## RTN4, Reticulon-4 in Homo sapiens (entries 1 to 288 of 1443)

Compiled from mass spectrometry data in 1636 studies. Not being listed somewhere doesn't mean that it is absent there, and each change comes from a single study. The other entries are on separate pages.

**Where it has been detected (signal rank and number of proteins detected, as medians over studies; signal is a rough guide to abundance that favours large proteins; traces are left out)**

• aortic smooth muscle cells; rank 23 of 5300 (1 study)
• hCMEC/D3 cells; rank 27 of 5500 (2 studies, 11 to 43)
• LX-2 cells; rank 32 of 7300 (2 studies, 26 to 37)
• iPSC-derived neural cells; rank 37 of 8300 (1 study)
• iPSC-derived astrocytes; rank 36 of 6800 (4 studies, 29 to 69)
• blood outgrowth endothelial cells; rank 44 of 8300 (1 study)
• endothelial colony forming cells; rank 46 of 8300 (1 study)
• cholangiocytes; rank 47 of 7500 (1 study)
• liver endothelial cells; rank 50 of 8400 (1 study)
• PSN1 cells; rank 52 of 8900 (1 study)
• hTERT-BJ-5ta fibroblasts; rank 31 of 2300 (1 study)
• lung airway cells; rank 26 of 1500 (1 study)
• cardiac endothelial cells; rank 62 of 8400 (1 study)
• limbal epithelial stem cells; rank 47 of 4100 (1 study)
• lung endothelial cells; rank 68 of 8500 (1 study)
• iPSC-derived neuronal cells; rank 66 of 7600 (1 study)
• premotor cortex; rank 50 of 3700 (1 study)
• JHOC-5 cells; rank 68 of 6900 (2 studies, 39 to 98)
• H1299 cells; rank 71 of 7300 (3 studies, 68 to 140)
• brain endothelial cells; rank 78 of 8500 (1 study)
• neural retina; rank 26 of 810 (1 study)
• gingival fibroblasts (Homo sapiens with Human alphaherpesvirus 1); rank 66 of 5200 (1 study)
• kidney endothelial cells; rank 85 of 8500 (1 study)
• Calu-3 cells; rank 84 of 7400 (2 studies, 83 to 86)
• OV231 cells; rank 89 of 7200 (1 study)
• ES-2 cells; rank 73 of 4800 (1 study)
• hepatic stellate cells; rank 89 of 6400 (1 study)
• hepatocyte-like cells; rank 64 of 3300 (1 study)
• CuFi-5 cells; rank 68 of 3700 (1 study)
• bone marrow mesenchymal stromal cells; rank 79 of 4800 (2 studies, 26 to 130)
• anterior lens capsule; rank 87 of 5500 (1 study)
• LGG275 astrocytoma cells; rank 88 of 5300 (1 study)
• induced neurons; rank 94 of 5900 (5 studies, 40 to 160)
• Calu-3 cells (Homo sapiens with Severe acute respiratory syndrome coronavirus 2); rank 110 of 7400 (4 studies, 80 to 780)
• valve interstitial cells; rank 110 of 7600 (1 study)
• meibomian gland carcinoma cells; rank 78 of 3800 (1 study)
• bone marrow stromal cells; rank 68 of 2800 (2 studies, 42 to 95)
• KGN cells; rank 83 of 4100 (3 studies, 53 to 310)
• proximal tubular epithelial cells; rank 110 of 6400 (1 study)
• CaOV3 cells; rank 100 of 5000 (1 study)
• SCC-25 cells; rank 81 of 3300 (1 study)
• dermal fibroblasts; rank 110 of 5300 (10 studies, middle half 52 to 310)
• H441 cells; rank 130 of 7600 (3 studies, 120 to 180)
• OV81.2 cells; rank 120 of 7200 (1 study)
• cardiac fibroblasts; rank 84 of 3200 (2 studies, 37 to 130)
• PEO1 cells; rank 120 of 6300 (1 study)
• adrenal gland; rank 120 of 6300 (3 studies, 56 to 620)
• placenta barrier model; rank 130 of 7000 (1 study)
• hippocampal graft (Homo sapiens with Mus musculus); rank 130 of 7600 (1 study)
• pluripotent stem cell-derived neurons; rank 99 of 4100 (1 study)
• cytotrophoblast progenitor cells; rank 84 of 2900 (1 study)
• SK-HEP-1 cells; rank 96 of 3600 (1 study)
• cultured adipocytes; rank 120 of 6000 (1 study)
• BJ fibroblasts; rank 80 of 2500 (1 study)
• retina; rank 110 of 4100 (2 studies, 61 to 150)
• brain organoids (Homo sapiens with Oropouche virus); rank 120 of 5200 (1 study)
• aortic endothelial cells; rank 130 of 6100 (2 studies, 85 to 180)
• HFF-1 cells (Homo sapiens with Human betaherpesvirus 5); rank 120 of 5100 (1 study)
• iPSC-derived cortical neurons; rank 120 of 5500 (2 studies, 25 to 220)
• myotubes; rank 85 of 2500 (3 studies, 26 to 470)
• pancreatic cancer cell lines; rank 100 of 3500 (1 study)
• cortical organoids; rank 120 of 4800 (5 studies, 59 to 300)
• bone marrow mesenchymal progenitor cells; rank 100 of 3500 (1 study)
• 3D bone model; rank 100 of 3300 (1 study)
• fibroblasts; rank 140 of 5700 (6 studies, 57 to 1800)
• bronchial epithelial cells (Homo sapiens with Severe acute respiratory syndrome-related coronavirus); rank 130 of 5400 (1 study)
• trophectoderm stem cells; rank 100 of 3000 (1 study)
• patient-derived tumoroids; rank 150 of 6600 (1 study)
• DKFZ-BT40 cells; rank 140 of 5600 (1 study)
• ARPE-19 cells; rank 150 of 6600 (2 studies, 140 to 160)
• iPSC-derived neurons; rank 150 of 6800 (6 studies, 50 to 1100)
• liver sinusoidal endothelial cells; rank 160 of 6800 (1 study)
• thoracic aorta; rank 160 of 6800 (1 study)
• bronchial epithelial cells (Homo sapiens with Severe acute respiratory syndrome coronavirus 2); rank 140 of 5400 (1 study)
• hTERT RPE-1 cells; rank 160 of 7100 (3 studies, 74 to 480)
• Huh7 cells (Homo sapiens with Dengue virus); rank 84 of 1800 (1 study)
• Huh7 cells (Homo sapiens with Poliovirus); rank 84 of 1800 (1 study)
• tumor pericytes; rank 150 of 5600 (1 study)
• LM3 cells; rank 150 of 5300 (1 study)
• coronary artery smooth muscle cells; rank 120 of 3600 (2 studies, 100 to 140)
• cortical neurons; rank 97 of 2200 (1 study)
• astrocytes (Homo sapiens with Human immunodeficiency virus 1 with Severe acute respiratory syndrome coronavirus 2); rank 160 of 5600 (1 study)
• 1321N1 cells; rank 220 of 11000 (1 study)
• iPSC-derived cardiomyocytes; rank 140 of 4600 (8 studies, middle half 110 to 270)
• synovial fibroblasts; rank 98 of 2200 (3 studies, 62 to 100)
• Tig120 fibroblasts; rank 120 of 3500 (1 study)
• WI-38 cells; rank 110 of 2500 (1 study)
• dermal microvascular endothelial cells; rank 170 of 6700 (2 studies, 120 to 230)
• ReN-derived astrocytes; rank 100 of 2300 (1 study)
• HFF-1 cells; rank 140 of 4700 (4 studies, 110 to 200)
• astrocytes (Homo sapiens with Severe acute respiratory syndrome coronavirus 2); rank 160 of 5600 (1 study)
• bile duct; rank 110 of 2800 (2 studies, 48 to 180)
• SU.86.86 cells; rank 190 of 7900 (1 study)
• blood platelets; rank 110 of 2600 (4 studies, 92 to 800)
• prostate cancer organoids; rank 180 of 7100 (1 study)
• HSMM-C3 cells; rank 140 of 4100 (1 study)
• brown adipocytes; rank 120 of 3100 (1 study)
• iPSC-derived skeletal muscle cells; rank 77 of 1200 (1 study)
• epidermal keratinocytes; rank 120 of 2900 (3 studies, 110 to 540)
• 143B cells; rank 150 of 4500 (1 study)
• skeletal muscle myotubes; rank 130 of 3400 (2 studies, 92 to 180)
• RH36 cells; rank 150 of 4300 (1 study)
• Huh7 cells (Homo sapiens with Zika virus); rank 98 of 1800 (1 study)
• platelets; rank 130 of 3100 (7 studies, 65 to 800)
• A549-ACE2 cells (Homo sapiens with Severe acute respiratory syndrome-related coronavirus); rank 180 of 5700 (1 study)
• glioblastoma tumor; rank 130 of 3100 (1 study)
• cancer-associated fibroblasts; rank 200 of 6700 (2 studies, 99 to 300)
• Flp-In T-REx 293 cells; rank 220 of 8300 (1 study)
• keratinocytes; rank 160 of 4100 (6 studies, 78 to 770)
• amnion; rank 120 of 2100 (1 study)
• HFF-1 cells (Homo sapiens with Monkeypox virus); rank 140 of 3000 (1 study)
• EGI-1 cells; rank 200 of 5800 (1 study)
• astrocytes; rank 170 of 4000 (3 studies, 140 to 470)
• type 2 skeletal muscle fibers; rank 120 of 1900 (1 study)
• AGS cells; rank 190 of 5300 (3 studies, 140 to 280)
• skin fibroblasts; rank 160 of 3800 (9 studies, middle half 110 to 290)
• U251 cells; rank 200 of 5400 (3 studies, 180 to 240)
• adipose-derived stem cells; rank 150 of 3100 (1 study)
• myoblasts (Homo sapiens with Zika virus); rank 150 of 3300 (1 study)
• substantia nigra; rank 150 of 3200 (4 studies, 83 to 380)
• U-87 MG cells; rank 190 of 5200 (4 studies, 130 to 470)
• foreskin fibroblasts; rank 150 of 3000 (3 studies, 120 to 1100)
• 451Lu cells; rank 170 of 4000 (1 study)
• iPSC-derived cardioids; rank 190 of 4600 (1 study)
• intrahepatic cholangiocarcinoma cell lines; rank 150 of 2700 (1 study)
• HUVEC; rank 220 of 6000 (7 studies, 110 to 440)
• testis; rank 220 of 5700 (1 study)
• lentoid bodies; rank 270 of 8700 (1 study)
• SK-MEL-28 cells; rank 240 of 7000 (2 studies, 240 to 250)
• midbrain organoids; rank 190 of 4400 (2 studies, 95 to 290)
• neural stem cells; rank 270 of 8400 (2 studies, 160 to 380)
• HCCLM3 cells; rank 230 of 5800 (1 study)
• A375R cells; rank 220 of 5600 (1 study)
• colorectal adenoma; rank 210 of 5200 (2 studies, 160 to 270)
• NCI-H2030 cells; rank 210 of 5000 (1 study)
• glioblastoma stem cells; rank 160 of 2900 (2 studies, 120 to 210)
• HSC-6 cells; rank 170 of 3200 (1 study)
• MRC-5 cells (Homo sapiens with Simian adenovirus Y25 with Severe acute respiratory syndrome coronavirus 2); rank 230 of 5900 (1 study)
• HBEC3-KT cells; rank 210 of 4600 (1 study)
• adipocytes; rank 180 of 3700 (2 studies, 51 to 320)
• myoblasts; rank 160 of 2700 (2 studies, 110 to 200)
• 1411H cells; rank 140 of 2100 (1 study)
• stem cell-derived cardiomyocyte aggregates; rank 190 of 4000 (1 study)
• dorsolateral prefrontal cortex; rank 160 of 2800 (1 study)
• iPSC-derived myoblasts; rank 230 of 5700 (1 study)
• macrophages; rank 190 of 3600 (2 studies, 55 to 320)
• Huh7 cells; rank 260 of 6900 (13 studies, middle half 160 to 580)
• HEK293T cells (Homo sapiens with Severe acute respiratory syndrome coronavirus 2); rank 220 of 5200 (1 study)
• HD-MB03 cells; rank 210 of 4300 (2 studies, 120 to 300)
• skin organoid epidermis; rank 260 of 7100 (1 study)
• SGBS preadipocytes; rank 160 of 2600 (1 study)
• BJ-5ta cells; rank 250 of 6400 (1 study)
• skeletal muscle organoids; rank 96 of 920 (1 study)
• Panc-1 cells; rank 230 of 5300 (9 studies, middle half 130 to 500)
• pericytes (Homo sapiens with Human immunodeficiency virus 1 with Severe acute respiratory syndrome coronavirus 2); rank 260 of 6500 (1 study)
• cultured breast cell line; rank 270 of 6900 (1 study)
• glioblastoma; rank 190 of 3400 (8 studies, middle half 110 to 400)
• visceral adipose tissue; rank 150 of 2300 (3 studies, 77 to 170)
• menstrual blood-derived mesenchymal stem cells; rank 120 of 1300 (1 study)
• dental pulp stem cells; rank 220 of 4400 (1 study)
• head and neck squamous cell carcinoma tumor; rank 320 of 9200 (1 study)
• cerebral organoids; rank 250 of 5400 (9 studies, middle half 180 to 590)
• granulosa cells; rank 210 of 4000 (4 studies, 100 to 2600)
• brainstem; rank 210 of 4000 (1 study)
• LN-18 cells; rank 160 of 2300 (1 study)
• hepatic progenitor cells; rank 200 of 3400 (1 study)
• cerebral cortex; rank 230 of 4600 (6 studies, 110 to 860)
• acute myeloid leukemia cells; rank 220 of 4300 (1 study)
• neuroepithelial stem cells; rank 190 of 3200 (1 study)
• NB1 cells; rank 310 of 8300 (2 studies, 280 to 350)
• gastric cancer cell lines; rank 300 of 7500 (1 study)
• ECRF24 cells; rank 200 of 3300 (1 study)
• induced hepatocytes; rank 260 of 5900 (1 study)
• EA.hy926 cells; rank 310 of 7900 (2 studies, 280 to 330)
• RCC4 cells; rank 280 of 6300 (1 study)
• esophagus; rank 200 of 3400 (5 studies, 140 to 1200)
• KURAMOCHI cells; rank 250 of 5100 (1 study)
• HGEK-16 gingival keratinocytes; rank 200 of 3100 (1 study)
• brain microvascular endothelial cells; rank 240 of 4900 (5 studies, 92 to 270)
• ABC-1 cells; rank 200 of 3300 (1 study)
• muscle-tendon tissue; rank 190 of 3000 (1 study)
• HGEK-16 gingival keratinocytes (Homo sapiens with Aggregatibacter aphrophilus); rank 200 of 3300 (1 study)
• HT-1080 cells; rank 250 of 5000 (5 studies, 130 to 380)
• iPSC-derived midbrain dopaminergic neurons; rank 290 of 6800 (2 studies, 74 to 510)
• RPE1 cells; rank 190 of 3000 (6 studies, 97 to 980)
• HEK293A cells; rank 240 of 4400 (1 study)
• soleus muscle; rank 250 of 4700 (2 studies, 180 to 310)
• subcutaneous adipose tissue; rank 200 of 3100 (4 studies, 100 to 240)
• dermis; rank 180 of 2500 (2 studies, 170 to 200)
• dermal lymphatic endothelial cells; rank 250 of 4600 (1 study)
• brain; rank 240 of 4300 (6 studies, 74 to 360)
• meningioma; rank 170 of 2100 (1 study)
• kidney tubular epithelial cells; rank 360 of 9200 (1 study)
• Hs68 cells; rank 130 of 1200 (1 study)
• pericytes (Homo sapiens with Severe acute respiratory syndrome coronavirus 2); rank 300 of 6500 (1 study)
• RD cells; rank 330 of 7700 (2 studies, 320 to 340)
• IMR-32 cells; rank 210 of 3200 (1 study)
• H4 cells; rank 270 of 5100 (1 study)
• iPSC-derived cardiomyocyte differentiation culture; rank 250 of 4400 (1 study)
• AML blasts; rank 290 of 5800 (2 studies, 190 to 390)
• intracellular in epithelial cells (Pseudomonas aeruginosa with Homo sapiens); rank 250 of 4200 (1 study)
• SK-MEL-239 cells; rank 260 of 4700 (1 study)
• epidermis; rank 170 of 1900 (5 studies, 63 to 400)
• HPNE cells; rank 200 of 2600 (2 studies, 150 to 240)
• cerebellum; rank 240 of 3700 (5 studies, 110 to 520)
• iPSC-derived endothelial cells; rank 320 of 6700 (1 study)
• A549 cells (Homo sapiens with Influenza B virus); rank 290 of 5300 (1 study)
• bone marrow stromal stem cells; rank 240 of 3700 (1 study)
• H1688 cells; rank 180 of 2200 (1 study)
• SNU-387 cells; rank 320 of 6300 (2 studies, 140 to 500)
• glioma stem cells; rank 340 of 7000 (3 studies, 74 to 460)
• cultured cancer cells; rank 370 of 8300 (1 study)
• high-grade glioma; rank 240 of 3500 (2 studies, 190 to 280)
• HGEK-16 gingival keratinocytes (Homo sapiens with Aggregatibacter aphrophilus with Aggregatibacter actinomycetemcomitans); rank 230 of 3300 (1 study)
• neurons; rank 310 of 5800 (1 study)
• MRC-5 cells; rank 240 of 3500 (3 studies, 61 to 640)
• occipital artery; rank 260 of 4200 (1 study)
• DKFZ-BT66 cells; rank 310 of 5700 (1 study)
• epiretinal membrane; rank 140 of 1200 (1 study)
• colon submucosa/wall; rank 230 of 3000 (1 study)
• PC-3 cells; rank 320 of 5800 (10 studies, middle half 170 to 1500)
• pericytes; rank 340 of 6500 (1 study)
• temporal cortex; rank 300 of 4800 (2 studies, 260 to 340)
• femoral artery; rank 260 of 3600 (1 study)
• HFE cells; rank 180 of 1700 (1 study)
• BxPC-3 cells; rank 250 of 3300 (3 studies, 240 to 460)
• THP-1 cells (Homo sapiens with Mycobacterium marinum); rank 240 of 3100 (1 study)
• low-grade serous ovarian cancer cells; rank 260 of 3400 (1 study)
• white matter; rank 200 of 2000 (6 studies, 98 to 260)
• HUVEC-CS cells; rank 340 of 5900 (1 study)
• UMRC-2 cells; rank 220 of 2400 (1 study)
• T24 cells; rank 360 of 6400 (2 studies, 240 to 470)
• intestinal organoid monolayers (Homo sapiens with microbial community); rank 360 of 6300 (1 study)
• amniotic fluid cells; rank 230 of 2700 (1 study)
• olfactory bulb; rank 250 of 3000 (2 studies, 170 to 320)
• hippocampus; rank 290 of 4100 (4 studies, 160 to 1100)
• RERF-LC-KJ cells; rank 260 of 3300 (1 study)
• leukocytes; rank 130 of 880 (1 study)
• type 1 skeletal muscle fibers; rank 200 of 1900 (1 study)
• AC16 cells; rank 360 of 6500 (2 studies, 320 to 410)
• iris; rank 240 of 2800 (1 study)
• MEL202 R625G-DEG cells; rank 410 of 7900 (1 study)
• NT2 cells; rank 360 of 6100 (2 studies, 340 to 390)
• patient-derived glioblastoma cells; rank 300 of 4100 (1 study)
• motor cortex; rank 260 of 3000 (1 study)
• pancreatic ductal adenocarcinoma cells; rank 180 of 1400 (1 study)
• HGEK-16 gingival keratinocytes (Homo sapiens with Aggregatibacter actinomycetemcomitans); rank 270 of 3300 (1 study)
• SUIT-2.028 cells; rank 200 of 1700 (1 study)
• transplanted colon organoids; rank 320 of 4700 (1 study)
• ACHN cells; rank 270 of 3400 (1 study)
• MIA PaCa-2 cells; rank 330 of 5000 (12 studies, middle half 270 to 720)
• MNT-1 cells; rank 360 of 5800 (2 studies, 130 to 580)
• H1975 cells; rank 260 of 3000 (1 study)
• epidermis of skin equivalent; rank 290 of 3700 (1 study)
• triple-negative breast cancer cells; rank 230 of 2300 (1 study)
• prostate cancer cells; rank 320 of 4500 (4 studies, 220 to 1700)
• WPMY-1 cells; rank 260 of 3100 (1 study)
• colon goblet cells; rank 390 of 6800 (1 study)
• frontal lobe; rank 260 of 3000 (1 study)
• spleen; rank 270 of 3200 (1 study)
• subplate; rank 140 of 830 (1 study)
• cardiac organoids; rank 350 of 5200 (2 studies, 180 to 520)
• saliva (microbial community with Homo sapiens); rank 180 of 1400 (1 study)
• bladder cancer cell lines; rank 340 of 4900 (1 study)
• skeletal muscle; rank 230 of 2100 (17 studies, middle half 140 to 330)
• monocyte-derived macrophages; rank 290 of 3400 (11 studies, middle half 120 to 370)
• double-positive cells; rank 370 of 5800 (1 study)
• MCF10A cells; rank 290 of 3400 (11 studies, middle half 220 to 380)
• SiHa cells (Homo sapiens with Human papillomavirus type 16); rank 310 of 3900 (1 study)
• DU145 cells; rank 390 of 6200 (2 studies, 190 to 600)
• OE33 cells; rank 340 of 4600 (2 studies, 220 to 460)
• gingiva; rank 190 of 1400 (1 study)
• MEG-01 cells; rank 430 of 7300 (2 studies, 250 to 620)
• NCI-H1650 cells; rank 290 of 3300 (1 study)
• HFF cells infected with parasites (Toxoplasma gondii with Homo sapiens); rank 320 of 4000 (1 study)
• aortic valve; rank 310 of 3800 (1 study)
• temporal artery; rank 330 of 4200 (1 study)
• occipital cortex; rank 320 of 3800 (1 study)
• entorhinal cortex; rank 360 of 4800 (1 study)
• WM239A cells; rank 430 of 7200 (1 study)
• HEL cells; rank 380 of 5500 (1 study)
• MDA-MB-435 cells; rank 230 of 2000 (1 study)
• OVCAR-8 cells; rank 400 of 6000 (3 studies, 360 to 1400)
• GAMG cells; rank 430 of 7000 (2 studies, 220 to 650)
• ACH-3P cells; rank 260 of 2600 (1 study)
• D283 Med cells; rank 510 of 9600 (1 study)
• kidney organoids; rank 320 of 3800 (2 studies, 190 to 450)
• IGROV1 cells; rank 370 of 5200 (1 study)